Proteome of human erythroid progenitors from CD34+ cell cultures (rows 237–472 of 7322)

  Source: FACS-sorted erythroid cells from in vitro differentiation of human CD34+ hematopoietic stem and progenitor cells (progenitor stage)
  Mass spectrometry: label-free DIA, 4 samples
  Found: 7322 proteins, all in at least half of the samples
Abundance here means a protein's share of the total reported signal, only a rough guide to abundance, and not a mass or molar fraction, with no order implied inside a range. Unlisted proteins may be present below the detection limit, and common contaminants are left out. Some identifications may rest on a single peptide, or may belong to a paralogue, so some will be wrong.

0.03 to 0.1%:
  ABCB6 (ATP-binding cassette sub-family B member 6)
  ACAT1 (Acetyl-CoA acetyltransferase, mitochondrial)
  ACLY (ATP-citrate synthase)
  ACTN1 (Alpha-actinin-1)
  ACTN4 (Alpha-actinin-4)
  ACTR2 (Actin-related protein 2)
  ACTR3 (Actin-related protein 3)
  AHSA1 (Activator of 90 kDa heat shock protein ATPase homolog 1)
  AHSP (Alpha-hemoglobin-stabilizing protein)
  AKR1C3 (Aldo-keto reductase family 1 member C3)
  ALDOC (Fructose-bisphosphate aldolase C)
  ALYREF (Isoform of Q86V81, THO complex subunit 4)
  ANXA2 (Annexin A2)
  APEX1 (DNA repair nuclease/redox regulator APEX1)
  APOD (Apolipoprotein D)
  APRT (Adenine phosphoribosyltransferase)
  ATIC (Bifunctional purine biosynthesis protein ATIC)
  ATP5F1C (ATP synthase F(1) complex subunit gamma, mitochondrial)
  ATP5F1D (ATP synthase F(1) complex subunit delta, mitochondrial)
  ATP5MG (ATP synthase F(0) complex subunit g, mitochondrial)
  ATP5PB (ATP synthase peripheral stalk subunit b, mitochondrial)
  ATP5PD (ATP synthase peripheral stalk subunit d, mitochondrial)
  ATP5PO (ATP synthase peripheral stalk subunit OSCP, mitochondrial)
  ATRNL1 (Attractin-like protein 1)
  BCL2L2 (Bcl-2-like protein 2)
  BLVRA (Biliverdin reductase A)
  BLVRB (Flavin reductase (NADPH))
  BUB3 (Mitotic checkpoint protein BUB3)
  C1QBP (Complement component 1 Q subcomponent-binding protein, mitochondrial)
  CACYBP (Calcyclin-binding protein)
  CANX (Calnexin)
  CAPZA2 (F-actin-capping protein subunit alpha-2)
  CAPZB (F-actin-capping protein subunit beta)
  CAT (Catalase)
  CBX3 (Chromobox protein homolog 3)
  CCT5 (T-complex protein 1 subunit epsilon)
  CCT7 (T-complex protein 1 subunit eta)
  CDK1 (Cyclin-dependent kinase 1)
  CLNS1A (Methylosome subunit pICln)
  CLTA (Clathrin light chain A)
  CNDP2 (Cytosolic non-specific dipeptidase)
  CORO1C (Coronin-1C)
  COX4I1 (Cytochrome c oxidase subunit 4 isoform 1, mitochondrial)
  CS (Citrate synthase, mitochondrial)
  CSTB (Cystatin-B)
  CTSB (Cathepsin B)
  DARS1 (Aspartate--tRNA ligase, cytoplasmic)
  DDOST (Dolichyl-diphosphooligosaccharide--protein glycosyltransferase 48 kDa subunit)
  DDT (D-dopachrome decarboxylase)
  DDX1 (ATP-dependent RNA helicase DDX1)
  DDX17 (Probable ATP-dependent RNA helicase DDX17)
  DDX3X (Isoform of O00571, ATP-dependent RNA helicase DDX3X)
  DECR1 (2,4-dienoyl-CoA reductase [(3E)-enoyl-CoA-producing], mitochondrial)
  DEK (Protein DEK)
  DYNC1H1 (Cytoplasmic dynein 1 heavy chain 1)
  DYNLL1 (Dynein light chain 1, cytoplasmic)
  ECH1 (Delta(3,5)-Delta(2,4)-dienoyl-CoA isomerase, mitochondrial)
  EDF1 (Endothelial differentiation-related factor 1)
  EIF2S1 (Eukaryotic translation initiation factor 2 subunit 1)
  EIF2S2 (Eukaryotic translation initiation factor 2 subunit 2)
  EIF3B (Eukaryotic translation initiation factor 3 subunit B)
  EIF3C (Eukaryotic translation initiation factor 3 subunit C)
  EIF3G (Eukaryotic translation initiation factor 3 subunit G)
  EIF4A3 (Eukaryotic initiation factor 4A-III)
  EIF4B (Eukaryotic translation initiation factor 4B)
  EIF4H (Eukaryotic translation initiation factor 4H)
  ELAVL1 (ELAV-like protein 1)
  ERP29 (Endoplasmic reticulum resident protein 29)
  ETFB (Electron transfer flavoprotein subunit beta)
  EZR (Ezrin)
  FABP5 (Fatty acid-binding protein 5)
  FBL (rRNA 2'-O-methyltransferase fibrillarin)
  FDPS (Farnesyl pyrophosphate synthase)
  FEN1 (Flap endonuclease 1)
  FKBP1A (Peptidyl-prolyl cis-trans isomerase FKBP1A)
  FKBP4 (Peptidyl-prolyl cis-trans isomerase FKBP4)
  FKBP5 (Peptidyl-prolyl cis-trans isomerase FKBP5)
  G6PD (Glucose-6-phosphate 1-dehydrogenase)
  GARS1 (Glycine--tRNA ligase)
  GART (Trifunctional purine biosynthetic protein adenosine-3)
  GLO1 (Lactoylglutathione lyase)
  GLRX3 (Glutaredoxin-3)
  GMPS (GMP synthase [glutamine-hydrolyzing])
  GNB2 (Guanine nucleotide-binding protein G(I)/G(S)/G(T) subunit beta-2)
  GNG5 (Guanine nucleotide-binding protein G(I)/G(S)/G(O) subunit gamma-5)
  GPI (Glucose-6-phosphate isomerase)
  GSTO1 (Glutathione S-transferase omega-1)
  GSTP1 (Glutathione S-transferase P)
  H2AC21 (Histone H2A type 2-B)
  H2AX (Histone H2AX)
  H2AZ1/H2AZ2 (Histone H2A.Z)
  HADH (Hydroxyacyl-coenzyme A dehydrogenase, mitochondrial)
  HADHA (Trifunctional enzyme subunit alpha, mitochondrial)
  HADHB (Trifunctional enzyme subunit beta, mitochondrial)
  HDGF (Hepatoma-derived growth factor)
  HINT1 (Adenosine 5'-monophosphoramidase HINT1)
  HMGN1 (Non-histone chromosomal protein HMG-14)
  HMGN2 (Non-histone chromosomal protein HMG-17)
  HNRNPA0 (Heterogeneous nuclear ribonucleoprotein A0)
  HNRNPDL (Heterogeneous nuclear ribonucleoprotein D-like)
  HNRNPF (Heterogeneous nuclear ribonucleoprotein F)
  HNRNPR (Heterogeneous nuclear ribonucleoprotein R)
  HNRNPUL2 (Heterogeneous nuclear ribonucleoprotein U-like protein 2)
  HSD17B4 (Peroxisomal multifunctional enzyme type 2)
  HSPA1A/HSPA1B (Heat shock 70 kDa protein 1A)
  HSPA4 (Heat shock 70 kDa protein 4)
  HYOU1 (Hypoxia up-regulated protein 1)
  IDH1 (Isocitrate dehydrogenase [NADP] cytoplasmic)
  IDH2 (Isocitrate dehydrogenase [NADP], mitochondrial)
  ILF2 (Interleukin enhancer-binding factor 2)
  ILF3 (Interleukin enhancer-binding factor 3)
  IMPDH2 (Inosine-5'-monophosphate dehydrogenase 2)
  KHDRBS1 (KH domain-containing, RNA-binding, signal transduction-associated protein 1)
  KMT2C (Histone-lysine N-methyltransferase 2C)
  KPNB1 (Importin subunit beta-1)
  LAMP1 (Lysosome-associated membrane glycoprotein 1)
  LAMP2 (Lysosome-associated membrane glycoprotein 2)
  LASP1 (LIM and SH3 domain protein 1)
  LBR (Delta(14)-sterol reductase LBR)
  LMAN2 (Vesicular integral-membrane protein VIP36)
  LRPPRC (Leucine-rich PPR motif-containing protein, mitochondrial)
  LRRC59 (Leucine-rich repeat-containing protein 59)
  LSM3 (U6 snRNA-associated Sm-like protein LSm3)
  MACF1 (Isoform of Q9UPN3, Microtubule-actin cross-linking factor 1, isoforms 1/2/3/5)
  MACROH2A1 (Core histone macro-H2A.1)
  MAGOH (Protein mago nashi homolog)
  MATR3 (Matrin-3)
  MCM3 (DNA replication licensing factor MCM3)
  MCM4 (DNA replication licensing factor MCM4)
  MCM5 (DNA replication licensing factor MCM5)
  MCM6 (DNA replication licensing factor MCM6)
  MCM7 (DNA replication licensing factor MCM7)
  MKI67 (Proliferation marker protein Ki-67)
  MYCBP2 (E3 ubiquitin-protein ligase MYCBP2)
  MYL12B/MYL12A (Myosin regulatory light chain 12B)
  NACA (Nascent polypeptide-associated complex subunit alpha, muscle-specific form)
  NADK2 (NAD kinase 2, mitochondrial)
  NAP1L4 (Nucleosome assembly protein 1-like 4)
  NAPA (Alpha-soluble NSF attachment protein)
  NDUFA4 (Cytochrome c oxidase subunit NDUFA4)
  NEDD8-MDP1 (NEDD8-MDP1 readthrough)
  NOLC1 (Nucleolar and coiled-body phosphoprotein 1)
  NONO (Non-POU domain-containing octamer-binding protein)
  NPC2 (NPC intracellular cholesterol transporter 2)
  NUDC (Nuclear migration protein nudC)
  NUTF2 (Nuclear transport factor 2)
  PDIA4 (Protein disulfide-isomerase A4)
  PGAM1 (Phosphoglycerate mutase 1)
  PHB2 (Prohibitin-2)
  PHC2 (Polyhomeotic-like protein 2)
  POMT1 (Isoform of Q9Y6A1, Protein O-mannosyl-transferase 1)
  PRDX3 (Thioredoxin-dependent peroxide reductase, mitochondrial)
  PRDX5 (Peroxiredoxin-5, mitochondrial)
  PRG2 (Bone marrow proteoglycan)
  PRPF19 (Pre-mRNA-processing factor 19)
  PSMA1 (Proteasome subunit alpha type-1)
  PSMA3 (Proteasome subunit alpha type-3)
  PSMA5 (Proteasome subunit alpha type-5)
  PSMA6 (Proteasome subunit alpha type-6)
  PSMB1 (Proteasome subunit beta type-1)
  PSMB6 (Proteasome subunit beta type-6)
  PSMD13 (26S proteasome non-ATPase regulatory subunit 13)
  PSME1 (Proteasome activator complex subunit 1)
  PTBP1 (Polypyrimidine tract-binding protein 1)
  PTBP2 (Polypyrimidine tract-binding protein 2)
  PTGES3 (Prostaglandin E synthase 3)
  PTMA (Prothymosin alpha)
  RAB43 (Ras-related protein Rab-43)
  RAD23B (UV excision repair protein RAD23 homolog B)
  RANBP1 (Ran-specific GTPase-activating protein)
  RAP1B (Ras-related protein Rap-1b)
  RBBP4 (Histone-binding protein RBBP4)
  RBBP7 (Histone-binding protein RBBP7)
  RBM8A (RNA-binding protein 8A)
  RCC2 (Protein RCC2)
  RHOG (Rho-related GTP-binding protein RhoG)
  RNH1 (Ribonuclease inhibitor)
  RPL10 (Large ribosomal subunit protein uL16)
  RPL18A (Large ribosomal subunit protein eL20)
  RPL21 (Large ribosomal subunit protein eL21)
  RPL23A (Large ribosomal subunit protein uL23)
  RPL26 (Large ribosomal subunit protein uL24)
  RPL29 (Large ribosomal subunit protein eL29)
  RPL34 (Large ribosomal subunit protein eL34)
  RPL35A (Large ribosomal subunit protein eL33)
  RPS10 (Small ribosomal subunit protein eS10)
  RPS14 (Small ribosomal subunit protein uS11)
  RPS17 (Small ribosomal subunit protein eS17)
  RPS23 (Small ribosomal subunit protein uS12)
  RPS26 (Small ribosomal subunit protein eS26)
  RPS4X (Small ribosomal subunit protein eS4, X isoform)
  RPS6 (Small ribosomal subunit protein eS6)
  RSL1D1 (Ribosomal L1 domain-containing protein 1)
  RUVBL1 (RuvB-like 1)
  RUVBL2 (RuvB-like 2)
  S100A11 (Protein S100-A11)
  SARNP (SAP domain-containing ribonucleoprotein)
  SEC31A (Protein transport protein Sec31A)
  SF3B2 (Splicing factor 3B subunit 2)
  SH3BGRL (Adapter SH3BGRL)
  SKP1 (S-phase kinase-associated protein 1)
  SLC35F3 (Solute carrier family 35 member F3)
  SND1 (Staphylococcal nuclease domain-containing protein 1)
  SNU13 (NHP2-like protein 1)
  SPN (Leukosialin)
  SPTBN2 (Spectrin beta chain, non-erythrocytic 2)
  SRI (Sorcin)
  SRP14 (Signal recognition particle 14 kDa protein)
  SRSF7 (Serine/arginine-rich splicing factor 7)
  SSBP1 (Single-stranded DNA-binding protein, mitochondrial)
  SSR1 (Translocon-associated protein subunit alpha)
  SSRP1 (FACT complex subunit SSRP1)
  ST13 (Hsc70-interacting protein)
  STIP1 (Stress-induced-phosphoprotein 1)
  SUPT16H (FACT complex subunit SPT16)
  TAF15 (TATA-binding protein-associated factor 2N)
  THAP7 (THAP domain-containing protein 7)
  TLN1 (Talin-1)
  TMPO (Isoform of P42166, Lamina-associated polypeptide 2, isoforms beta/gamma)
  TMX1 (Thioredoxin-related transmembrane protein 1)
  TOP2B (DNA topoisomerase 2-beta)
  TRIM28 (Transcription intermediary factor 1-beta)
  TUFM (Elongation factor Tu, mitochondrial)
  TXNDC5 (Thioredoxin domain-containing protein 5)
  U2AF1 (Splicing factor U2AF 35 kDa subunit)
  U2SURP (U2 snRNP-associated SURP motif-containing protein)
  UBA1 (Ubiquitin-like modifier-activating enzyme 1)
  UBE2I (SUMO-conjugating enzyme UBC9)
  UBE2N (Ubiquitin-conjugating enzyme E2 N)
  UROD (Uroporphyrinogen decarboxylase)
  VAPA (Vesicle-associated membrane protein-associated protein A)
  VAT1 (Synaptic vesicle membrane protein VAT-1 homolog)
  VDAC1 (Non-selective voltage-gated ion channel VDAC1)
  VRK1 (Serine/threonine-protein kinase VRK1)
  WDR1 (WD repeat-containing protein 1)
  XRCC6 (X-ray repair cross-complementing protein 6)